## Proteins in the cytoplasmic fraction of human JHH-7 hepatocellular carcinoma cells [1-325 of 1300]

JHH-7 is a human hepatocellular carcinoma cell line. Here the cytoplasmic fraction of the parental, lenvatinib-sensitive cells was analysed. Lenvatinib is a multikinase inhibitor used against liver cancer that blocks VEGF, FGF and PDGF receptors along with KIT and RET. These cells serve as the reference for a derived lenvatinib-resistant line.

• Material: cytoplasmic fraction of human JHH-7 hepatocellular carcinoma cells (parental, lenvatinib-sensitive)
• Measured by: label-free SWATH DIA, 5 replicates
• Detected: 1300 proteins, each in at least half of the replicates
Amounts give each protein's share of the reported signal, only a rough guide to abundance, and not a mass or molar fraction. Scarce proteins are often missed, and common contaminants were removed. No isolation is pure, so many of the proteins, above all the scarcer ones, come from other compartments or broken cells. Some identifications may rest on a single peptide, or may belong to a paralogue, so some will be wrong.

| rank | gene name | accession | abundance (%) | known location |
| --- | --- | --- | --- | --- |
| 1 | GAPDH | P04406 | 5.4 | cytoplasm and cytosol |
| 2 | ENO1 | P06733 | 4.2 | cytoplasm and cell membrane |
| 3 | EEF1A1 | P68104 | 2.8 | cytoplasm and nucleus |
| 4 | PPIA | P62937 | 2.6 | cytoplasm and secreted |
| 5 | HSP90AB1 | P08238 | 2.6 | cytoplasm and melanosome |
| 6 | TPI1 | P60174 | 2.1 | cytoplasm |
| 7 | TUBA1C | Q9BQE3 | 1.6 | cytoplasm and cytoskeleton |
| 8 | HSP90B1 | P14625 | 1.6 | endoplasmic reticulum and sarcoplasmic reticulum lumen |
| 9 | HSPA8 | P11142 | 1.6 | cytoplasm and melanosome |
| 10 | HSP90AA1 | P07900 | 1.4 | nucleus and cytoplasm |
| 11 | HSPA5 | P11021 | 1.2 | endoplasmic reticulum and melanosome |
| 12 | HSPB1 | P04792 | 1.2 | cytoplasm and nucleus |
| 13 | TALDO1 | P37837 | 1.1 | nucleus and cytoplasm |
| 14 | TKT | P29401 | 1 |  |
| 15 | PGK1 | P00558 | 0.99 | cytoplasm and cytosol |
| 16 | EEF2 | P13639 | 0.97 | cytoplasm and nucleus |
| 17 | PKM | P14618 | 0.89 | cytoplasm and nucleus |
| 18 | ALDOA | P04075 | 0.86 | cytoplasm and myofibril |
| 19 | PFN1 | P07737 | 0.82 | cytoplasm and cytoskeleton |
| 20 | AHCY | P23526 | 0.78 | cytoplasm and melanosome |
| 21 | IDH1 | O75874 | 0.78 | cytoplasm and cytosol |
| 22 | ACTB | P60709 | 0.66 | cytoplasm and cytoskeleton |
| 23 | CTSD | P07339 | 0.65 | lysosome and melanosome |
| 24 | RAN | P62826 | 0.64 | nucleus and cytoplasm |
| 25 | PRDX2 | P32119 | 0.61 | cytoplasm |
| 26 | PEBP1 | P30086 | 0.58 | cytoplasm |
| 27 | STMN1 | P16949 | 0.55 | cytoplasm and cytoskeleton |
| 28 | PHGDH | O43175 | 0.55 |  |
| 29 | PDIA6 | Q15084 | 0.51 | endoplasmic reticulum and cell membrane |
| 30 | UGDH | O60701 | 0.5 |  |
| 31 | GANAB | Q14697 | 0.48 | endoplasmic reticulum and Golgi |
| 32 | PRDX6 | P30041 | 0.47 | cytoplasm and lysosome |
| 33 | PDIA3 | P30101 | 0.44 | endoplasmic reticulum and melanosome |
| 34 | CALM3 | P0DP25 | 0.44 | cytoplasm and cytoskeleton |
| 35 | FASN | P49327 | 0.4 | cytoplasm and melanosome |
| 36 | GLO1 | Q04760 | 0.4 |  |
| 37 | XRCC6 | P12956 | 0.39 | nucleus and chromosome |
| 38 | RPL6 | Q02878 | 0.39 | cytoplasm and cytosol |
| 39 | PPIB | P23284 | 0.39 | virion and endoplasmic reticulum |
| 40 | CKB | P12277 | 0.37 | cytoplasm and cytosol |
| 41 | NASP | P49321 | 0.36 | cytoplasm and nucleus |
| 42 | LDHA | P00338 | 0.35 | cytoplasm |
| 43 | P4HB | P07237 | 0.35 | endoplasmic reticulum and melanosome |
| 44 | EEF1B2 | P24534 | 0.35 |  |
| 45 | TBCA | O75347 | 0.33 | cytoplasm and cytoskeleton |
| 46 | TUBB | P07437 | 0.32 | cytoplasm and cytoskeleton |
| 47 | CFL1 | P23528 | 0.32 | nucleus and cytoplasm |
| 48 | RPL4 | P36578 | 0.32 | cytoplasm |
| 49 | RPS3A | P61247 | 0.31 | cytoplasm and nucleus |
| 50 | PSMA1 | P25786 | 0.31 | cytoplasm and nucleus |
| 51 | EEF1G | P26641 | 0.31 |  |
| 52 | YWHAE | P62258 | 0.3 | nucleus and cytoplasm |
| 53 | EEF1D | P29692 | 0.3 | nucleus |
| 54 | PPA1 | Q15181 | 0.3 | cytoplasm |
| 55 | PRDX5 | P30044 | 0.3 | mitochondrion and cytoplasm |
| 56 | RPSA | P08865 | 0.29 | cell membrane and cytoplasm |
| 57 | ST13 | P50502 | 0.29 | cytoplasm |
| 58 | ANXA5 | P08758 | 0.28 |  |
| 59 | RPL13 | P26373 | 0.27 | cytoplasm |
| 60 | MDH1 | P40925 | 0.27 | cytoplasm and cytosol |
| 61 | RPS18 | P62269 | 0.26 | cytoplasm |
| 62 | EIF5A | P63241 | 0.26 | cytoplasm and nucleus |
| 63 | PSME2 | Q9UL46 | 0.26 |  |
| 64 | NPM1 | P06748 | 0.26 | nucleus and nucleolus |
| 65 | HINT1 | P49773 | 0.26 | cytoplasm and nucleus |
| 66 | PSME1 | Q06323 | 0.26 |  |
| 67 | AARS1 | P49588 | 0.24 | cytoplasm and nucleus |
| 68 | PRKCSH | P14314 | 0.24 | endoplasmic reticulum |
| 69 | RPL7 | P18124 | 0.24 | cytoplasm |
| 70 | UBA1 | P22314 | 0.24 | cytoplasm and mitochondrion |
| 71 | PDIA4 | P13667 | 0.24 | endoplasmic reticulum and melanosome |
| 72 | CLIC1 | O00299 | 0.23 | nucleus and cytoplasm |
| 73 | AGR2 | O95994 | 0.23 | secreted and endoplasmic reticulum |
| 74 | RPL22 | P35268 | 0.23 | cytoplasm |
| 75 | RPS20 | P60866 | 0.23 | cytoplasm |
| 76 | HNRNPK | P61978 | 0.23 | cytoplasm and nucleus |
| 77 | PSMA3 | P25788 | 0.23 | cytoplasm and nucleus |
| 78 | RPLP1 | P05386 | 0.23 |  |
| 79 | KPNB1 | Q14974 | 0.22 | cytoplasm and nucleus |
| 80 | EIF4A1 | P60842 | 0.22 | cytoplasm and perinuclear region |
| 81 | ANXA4 | P09525 | 0.22 | zymogen granule membrane |
| 82 | RANBP1 | P43487 | 0.22 |  |
| 83 | NCL | P19338 | 0.22 | nucleus and nucleolus |
| 84 | RPL27A | P46776 | 0.21 | cytoplasm |
| 85 | YWHAG | P61981 | 0.21 | cytoplasm and cytosol |
| 86 | CTSC | P53634 | 0.21 | lysosome |
| 87 | CALR | P27797 | 0.21 | endoplasmic reticulum and cytoplasm |
| 88 | RPL12 | P30050 | 0.2 | cytoplasm |
| 89 | PCNA | P12004 | 0.2 | nucleus |
| 90 | GPI | P06744 | 0.2 | cytoplasm and secreted |
| 91 | NME2 | P22392 | 0.2 | cytoplasm and cell projection |
| 92 | RPS2 | P15880 | 0.2 | cytoplasm and nucleus |
| 93 | RPL5 | P46777 | 0.2 | cytoplasm and nucleus |
| 94 | RPS25 | P62851 | 0.2 | cytoplasm |
| 95 | PCBP1 | Q15365 | 0.2 | nucleus and cytoplasm |
| 96 | PSPH | P78330 | 0.2 | cytoplasm and cytosol |
| 97 | PSMB6 | P28072 | 0.19 | cytoplasm and nucleus |
| 98 | ALDH1A1 | P00352 | 0.19 | cytoplasm and cytosol |
| 99 | YWHAQ | P27348 | 0.19 | cytoplasm |
| 100 | QPRT | Q15274 | 0.19 |  |
| 101 | RPL13A | P40429 | 0.19 | cytoplasm |
| 102 | PRDX1 | Q06830 | 0.19 | cytoplasm and melanosome |
| 103 | CCT3 | P49368 | 0.19 | cytoplasm |
| 104 | TUBA4A | P68366 | 0.19 | cytoplasm and cytoskeleton |
| 105 | PFDN2 | Q9UHV9 | 0.19 | nucleus and cytoplasm |
| 106 | RPL24 | P83731 | 0.19 | cytoplasm |
| 107 | PSMA6 | P60900 | 0.18 | cytoplasm and nucleus |
| 108 | CCT5 | P48643 | 0.18 | cytoplasm and cytoskeleton |
| 109 | RPL10 | P27635 | 0.18 | cytoplasm |
| 110 | MCM7 | P33993 | 0.18 | nucleus and chromosome |
| 111 | TRIM28 | Q13263 | 0.18 | nucleus |
| 112 | PGD | P52209 | 0.18 | cytoplasm |
| 113 | ERP29 | P30040 | 0.18 | endoplasmic reticulum and melanosome |
| 114 | PSMA7 | O14818 | 0.17 | cytoplasm and nucleus |
| 115 | LCP1 | P13796 | 0.17 | cytoplasm and cytoskeleton |
| 116 | CCT2 | P78371 | 0.17 | cytoplasm |
| 117 | TXNDC5 | Q8NBS9 | 0.17 | endoplasmic reticulum |
| 118 | YWHAZ | P63104 | 0.17 | cytoplasm and melanosome |
| 119 | CCT4 | P50991 | 0.17 | cytoplasm and melanosome |
| 120 | RPL7A | P62424 | 0.17 | cytoplasm |
| 121 | KRT8 | P05787 | 0.17 | cytoplasm and nucleus |
| 122 | ANP32B | Q92688 | 0.17 | nucleus and cytoplasm |
| 123 | FABP1 | P07148 | 0.17 | cytoplasm |
| 124 | PSAT1 | Q9Y617 | 0.17 |  |
| 125 | RPLP0 | P05388 | 0.16 | nucleus and cytoplasm |
| 126 | PAFAH1B3 | Q15102 | 0.16 | cytoplasm |
| 127 | PGAM1 | P18669 | 0.16 |  |
| 128 | RPS19 | P39019 | 0.16 | cytoplasm and nucleus |
| 129 | SRI | P30626 | 0.16 | cytoplasm and sarcoplasmic reticulum membrane |
| 130 | HDGF | P51858 | 0.16 | nucleus and cytoplasm |
| 131 | STIP1 | P31948 | 0.16 | cytoplasm and nucleus |
| 132 | TPM4 | P67936 | 0.16 | cytoplasm and cytoskeleton |
| 133 | CAPZB | P47756 | 0.16 | cytoplasm and cytoskeleton |
| 134 | HYOU1 | Q9Y4L1 | 0.16 | endoplasmic reticulum |
| 135 | SOD1 | P00441 | 0.16 | cytoplasm and nucleus |
| 136 | ESD | P10768 | 0.16 | cytoplasm and cytoplasmic vesicle |
| 137 | RPL31 | P62899 | 0.15 | cytoplasm |
| 138 | SSB | P05455 | 0.15 | nucleus |
| 139 | ACTG1 | P63261 | 0.15 | cytoplasm and cytoskeleton |
| 140 | PSMC6 | P62333 | 0.15 | cytoplasm and nucleus |
| 141 | RPS8 | P62241 | 0.15 | cytoplasm and membrane |
| 142 | PAICS | P22234 | 0.15 |  |
| 143 | UBA2 | Q9UBT2 | 0.15 | cytoplasm and nucleus |
| 144 | ADH5 | P11766 | 0.15 | cytoplasm |
| 145 | FABP5 | Q01469 | 0.15 | cytoplasm and nucleus |
| 146 | GSR | P00390 | 0.14 | mitochondrion and cytoplasm |
| 147 | ATIC | P31939 | 0.14 | cytoplasm and cytosol |
| 148 | HSPA4 | P34932 | 0.14 | cytoplasm |
| 149 | RPL23 | P62829 | 0.14 | cytoplasm |
| 150 | MCM5 | P33992 | 0.14 | nucleus and chromosome |
| 151 | RPS21 | P63220 | 0.14 | cytoplasm and cytosol |
| 152 | HNRNPU | Q00839 | 0.13 | nucleus and chromosome |
| 153 | PSMA5 | P28066 | 0.13 | cytoplasm and nucleus |
| 154 | SERPINH1 | P50454 | 0.13 | endoplasmic reticulum |
| 155 | MYL6 | P60660 | 0.13 |  |
| 156 | ACAT2 | Q9BWD1 | 0.12 | cytoplasm and cytosol |
| 157 | RPL30 | P62888 | 0.12 | cytoplasm |
| 158 | GOT1 | P17174 | 0.12 | cytoplasm |
| 159 | RACK1 | P63244 | 0.12 | cell membrane and cytoplasm |
| 160 | VCP | P55072 | 0.12 | cytoplasm and cytosol |
| 161 | PCBP2 | Q15366 | 0.12 | nucleus and cytoplasm |
| 162 | RPS3 | P23396 | 0.12 | cytoplasm and nucleus |
| 163 | TGM2 | P21980 | 0.12 | cytoplasm and cytosol |
| 164 | PSME3 | P61289 | 0.12 | nucleus and cytoplasm |
| 165 | PSMD14 | O00487 | 0.12 |  |
| 166 | YWHAB | P31946 | 0.12 | cytoplasm and melanosome |
| 167 | MCM2 | P49736 | 0.12 | nucleus and chromosome |
| 168 | PSMC3 | P17980 | 0.11 | cytoplasm and nucleus |
| 169 | IGF2BP1 | Q9NZI8 | 0.11 | nucleus and cytoplasm |
| 170 | UBE2N | P61088 | 0.11 | nucleus and cytoplasm |
| 171 | RPS15 | P62841 | 0.11 | cytoplasm |
| 172 | TUBB4B | P68371 | 0.11 | cytoplasm and cytoskeleton |
| 173 | FDPS | P14324 | 0.11 | cytoplasm |
| 174 | PSMC2 | P35998 | 0.11 | cytoplasm |
| 175 | APEX1 | P27695 | 0.11 | nucleus and nucleolus |
| 176 | CTPS1 | P17812 | 0.11 | cytoplasm and cytosol |
| 177 | RPS16 | P62249 | 0.11 | cytoplasm and nucleus |
| 178 | CACYBP | Q9HB71 | 0.11 | nucleus and cytoplasm |
| 179 | DDT | P30046 | 0.11 | cytoplasm |
| 180 | CTTN | Q14247 | 0.11 | cytoplasm and cytoskeleton |
| 181 | RPS4X | P62701 | 0.11 | cytoplasm and nucleus |
| 182 | HMGB1 | P09429 | 0.11 | nucleus and chromosome |
| 183 | MCM6 | Q14566 | 0.11 | nucleus and chromosome |
| 184 | HSPD1 | P10809 | 0.11 | mitochondrion |
| 185 | MCM3 | P25205 | 0.11 | nucleus and chromosome |
| 186 | MAPK1 | P28482 | 0.11 | cytoplasm and cytoskeleton |
| 187 | RPS12 | P25398 | 0.11 | cytoplasm and nucleus |
| 188 | MCM4 | P33991 | 0.11 | nucleus and chromosome |
| 189 | ALDH7A1 | P49419 | 0.1 | cytoplasm and cytosol |
| 190 | RPL17 | P18621 | 0.1 | cytoplasm |
| 191 | NANS | Q9NR45 | 0.1 |  |
| 192 | ADSL | P30566 | 0.1 |  |
| 193 | RTCB | Q9Y3I0 | 0.1 | nucleus and cytoplasm |
| 194 | MTHFD1 | P11586 | 0.1 | cytoplasm |
| 195 | RUVBL2 | Q9Y230 | 0.1 | nucleus and nucleoplasm |
| 196 | CAPZA2 | P47755 | 0.1 |  |
| 197 | EPRS1 | P07814 | 0.1 | cytoplasm and cytosol |
| 198 | RNH1 | P13489 | 0.1 | cytoplasm and nucleus |
| 199 | CFL2 | Q9Y281 | 0.1 | nucleus and cytoplasm |
| 200 | LRRC47 | Q8N1G4 | 0.1 |  |
| 201 | TMSB10 | P63313 | 0.1 | cytoplasm and cytoskeleton |
| 202 | RPL26 | P61254 | 0.099 | cytoplasm |
| 203 | RPL11 | P62913 | 0.098 | nucleus and nucleolus |
| 204 | RPS11 | P62280 | 0.098 | cytoplasm and nucleus |
| 205 | MAT2A | P31153 | 0.098 |  |
| 206 | SAE1 | Q9UBE0 | 0.097 | nucleus |
| 207 | TPM3 | P06753 | 0.097 | cytoplasm and cytoskeleton |
| 208 | DPYSL2 | Q16555 | 0.095 | cytoplasm and cytosol |
| 209 | H4C1 | P62805 | 0.095 | nucleus and chromosome |
| 210 | RAP1B | P61224 | 0.094 | cell membrane and cytoplasm |
| 211 | ACP1 | P24666 | 0.094 | cytoplasm |
| 212 | RUVBL1 | Q9Y265 | 0.094 | nucleus and nucleoplasm |
| 213 | RPS7 | P62081 | 0.093 | cytoplasm and cytoskeleton |
| 214 | RPS23 | P62266 | 0.093 | cytoplasm and cytosol |
| 215 | IPO5 | O00410 | 0.093 | cytoplasm and nucleus |
| 216 | ACTN4 | O43707 | 0.093 | nucleus and cytoplasm |
| 217 | RPS5 | P46782 | 0.092 | cytoplasm and nucleus |
| 218 | CAND1 | Q86VP6 | 0.092 | cytoplasm and nucleus |
| 219 | KRT18 | P05783 | 0.092 | nucleus and cytoplasm |
| 220 | CCT7 | Q99832 | 0.091 | cytoplasm |
| 221 | ANXA2 | P07355 | 0.091 | secreted and extracellular space |
| 222 | GSTA1 | P08263 | 0.09 | cytoplasm |
| 223 | AIMP1 | Q12904 | 0.09 | nucleus and cytoplasm |
| 224 | PFDN6 | O15212 | 0.089 |  |
| 225 | RPS27A | P62979 | 0.089 | cytoplasm and nucleus |
| 226 | RPS15A | P62244 | 0.089 | cytoplasm and nucleus |
| 227 | PSAP | P07602 | 0.089 | lysosome and secreted |
| 228 | RPL35A | P18077 | 0.088 | cytoplasm |
| 229 | CCT6A | P40227 | 0.088 | cytoplasm |
| 230 | LASP1 | Q14847 | 0.088 | cytoplasm and cell cortex |
| 231 | PSMD11 | O00231 | 0.088 | nucleus and cytoplasm |
| 232 | PA2G4 | Q9UQ80 | 0.088 | cytoplasm and nucleus |
| 233 | FKBP4 | Q02790 | 0.087 | cytoplasm and cytosol |
| 234 | APRT | P07741 | 0.086 | cytoplasm |
| 235 | RARS1 | P54136 | 0.086 | cytoplasm and cytosol |
| 236 | PARK7 | Q99497 | 0.085 | cell membrane and cytoplasm |
| 237 | NAP1L1 | P55209 | 0.085 | nucleus and melanosome |
| 238 | PNP | P00491 | 0.084 | cytoplasm |
| 239 | PSMD4 | P55036 | 0.083 |  |
| 240 | DBI | P07108 | 0.083 | endoplasmic reticulum and Golgi |
| 241 | NSUN2 | Q08J23 | 0.083 | nucleus and nucleolus |
| 242 | PSMA2 | P25787 | 0.083 | cytoplasm and nucleus |
| 243 | RAD23B | P54727 | 0.083 | nucleus and cytoplasm |
| 244 | RPL18 | Q07020 | 0.083 | cytoplasm and cytosol |
| 245 | RCN1 | Q15293 | 0.083 | endoplasmic reticulum |
| 246 | HPRT1 | P00492 | 0.082 | cytoplasm |
| 247 | S100A11 | P31949 | 0.082 | cytoplasm and nucleus |
| 248 | TXNL1 | O43396 | 0.081 | cytoplasm and nucleus |
| 249 | H2BC14 | Q99879 | 0.081 | nucleus and chromosome |
| 250 | PRPSAP2 | O60256 | 0.081 |  |
| 251 | PSMC4 | P43686 | 0.081 | cytoplasm and nucleus |
| 252 | FKBP1A | P62942 | 0.081 | cytoplasm and cytosol |
| 253 | TTLL12 | Q14166 | 0.081 | cytoplasm and midbody |
| 254 | RPLP2 | P05387 | 0.08 |  |
| 255 | CPNE1 | Q99829 | 0.079 | nucleus and cytoplasm |
| 256 | CAPZA1 | P52907 | 0.079 | cytoplasm and cytoskeleton |
| 257 | FLNA | P21333 | 0.079 | cytoplasm and cell cortex |
| 258 | ERAP1 | Q9NZ08 | 0.079 | endoplasmic reticulum |
| 259 | S100P | P25815 | 0.078 | nucleus and cytoplasm |
| 260 | RPS14 | P62263 | 0.078 | cytoplasm and nucleus |
| 261 | DARS1 | P14868 | 0.078 | cytoplasm and cytosol |
| 262 | ACSL4 | O60488 | 0.078 | mitochondrion and peroxisome |
| 263 | GARS1 | P41250 | 0.077 | cytoplasm and cell projection |
| 264 | SERPINB1 | P30740 | 0.076 | secreted and cytoplasm |
| 265 | RPS17 | P08708 | 0.076 | cytoplasm and nucleus |
| 266 | VCL | P18206 | 0.075 | cell membrane and cell junction |
| 267 | USP5 | P45974 | 0.075 | cytoplasm and stress granule |
| 268 | HSPA1B | P0DMV9 | 0.074 | cytoplasm and cytoskeleton |
| 269 | RPL28 | P46779 | 0.074 | cytoplasm |
| 270 | GDI2 | P50395 | 0.074 | cytoplasm and membrane |
| 271 | PRDX4 | Q13162 | 0.074 | cytoplasm and endoplasmic reticulum |
| 272 | CDC42 | P60953 | 0.074 | cell membrane and cytoplasm |
| 273 | CNDP2 | Q96KP4 | 0.074 | cytoplasm |
| 274 | XRCC5 | P13010 | 0.073 | nucleus and nucleolus |
| 275 | RPL29 | P47914 | 0.073 | cytoplasm |
| 276 | GMPS | P49915 | 0.073 | cytoplasm and cytosol |
| 277 | MDH2 | P40926 | 0.073 | mitochondrion |
| 278 | TFG | Q92734 | 0.072 | endoplasmic reticulum |
| 279 | MTPN | P58546 | 0.072 | cytoplasm and nucleus |
| 280 | PFAS | O15067 | 0.072 | cytoplasm |
| 281 | ACOT7 | O00154 | 0.072 | cytoplasm and cytosol |
| 282 | RPS9 | P46781 | 0.071 | cytoplasm and nucleus |
| 283 | MAPRE1 | Q15691 | 0.071 | cytoplasm and cytoskeleton |
| 284 | RPL27 | P61353 | 0.07 | cytoplasm and cytosol |
| 285 | PSMB1 | P20618 | 0.07 | cytoplasm and nucleus |
| 286 | TAGLN2 | P37802 | 0.07 |  |
| 287 | RPL8 | P62917 | 0.07 | cytoplasm |
| 288 | RPS10 | P46783 | 0.069 | cytoplasm and nucleus |
| 289 | TES | Q9UGI8 | 0.069 | cytoplasm and cell junction |
| 290 | OTUB1 | Q96FW1 | 0.069 | cytoplasm |
| 291 | H1-4 | P10412 | 0.068 | nucleus and chromosome |
| 292 | RPS26 | P62854 | 0.067 | cytoplasm and cytosol |
| 293 | UGP2 | Q16851 | 0.067 | cytoplasm |
| 294 | CLIC4 | Q9Y696 | 0.067 | cytoplasm and cytoskeleton |
| 295 | WDR1 | O75083 | 0.067 | cytoplasm and cytoskeleton |
| 296 | PCMT1 | P22061 | 0.067 | cytoplasm and cytosol |
| 297 | IMPDH2 | P12268 | 0.067 | cytoplasm and nucleus |
| 298 | GART | P22102 | 0.066 |  |
| 299 | RPS28 | P62857 | 0.065 | cytoplasm and cytosol |
| 300 | PSMB5 | P28074 | 0.065 | cytoplasm and nucleus |
| 301 | TCP1 | P17987 | 0.065 | cytoplasm and cytosol |
| 302 | SHMT1 | P34896 | 0.064 | cytoplasm |
| 303 | VARS1 | P26640 | 0.064 |  |
| 304 | ACLY | P53396 | 0.064 | cytoplasm and cytosol |
| 305 | RRBP1 | Q9P2E9 | 0.064 | endoplasmic reticulum |
| 306 | MYG1 | Q9HB07 | 0.063 | nucleus and nucleoplasm |
| 307 | TARS1 | P26639 | 0.063 | cytoplasm |
| 308 | PGLS | O95336 | 0.063 | cytoplasm |
| 309 | SUB1 | P53999 | 0.063 | nucleus |
| 310 | MTAP | Q13126 | 0.063 | cytoplasm and nucleus |
| 311 | DYNC1H1 | Q14204 | 0.062 | cytoplasm and cytoskeleton |
| 312 | GLRX3 | O76003 | 0.062 | cytoplasm and cytosol |
| 313 | EIF3F | O00303 | 0.061 | cytoplasm |
| 314 | CMPK1 | P30085 | 0.061 | nucleus and cytoplasm |
| 315 | AKR1A1 | P14550 | 0.06 | cytoplasm and cytosol |
| 316 | PABPC1 | P11940 | 0.06 | cytoplasm and stress granule |
| 317 | RPS27L | Q71UM5 | 0.059 |  |
| 318 | QARS1 | P47897 | 0.059 | cytoplasm and cytosol |
| 319 | VBP1 | P61758 | 0.058 | cytoplasm and nucleus |
| 320 | CLTC | Q00610 | 0.058 | cytoplasmic vesicle membrane and membrane |
| 321 | RPL34 | P49207 | 0.058 | cytoplasm and cytosol |
| 322 | PAFAH1B2 | P68402 | 0.058 | cytoplasm |
| 323 | GNS | P15586 | 0.058 | lysosome |
| 324 | HAT1 | O14929 | 0.057 | nucleus and mitochondrion |
| 325 | LSM7 | Q9UK45 | 0.057 | nucleus |

Glycolytic enzymes (GAPDH, ENO1, TPI1, PGK1, PKM, ALDOA, LDHA) and the pentose phosphate enzymes transaldolase and transketolase rank near the top, alongside translation elongation factors and cytosolic HSP90 and HSP70 chaperones. ER luminal proteins such as endoplasmin, BiP and several protein disulfide-isomerases are also abundant, so this cytoplasmic fraction likely carries microsomal content as well as cytosol.